== IPO7 – Importin 7, Macaca fascicularis ==

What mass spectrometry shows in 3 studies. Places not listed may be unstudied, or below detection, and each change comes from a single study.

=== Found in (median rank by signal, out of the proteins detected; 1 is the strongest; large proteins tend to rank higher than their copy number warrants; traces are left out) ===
- spinal cord  rank 1100 of 5200 (1 study)
- cerebral cortex  rank 1100 of 5300 (1 study)
- liver  rank 2200 of 4300 (1 study)

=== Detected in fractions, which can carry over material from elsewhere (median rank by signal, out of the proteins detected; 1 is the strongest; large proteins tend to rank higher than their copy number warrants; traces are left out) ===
- cerebral cortex, synaptosomes  rank 2200 of 7900 (1 study)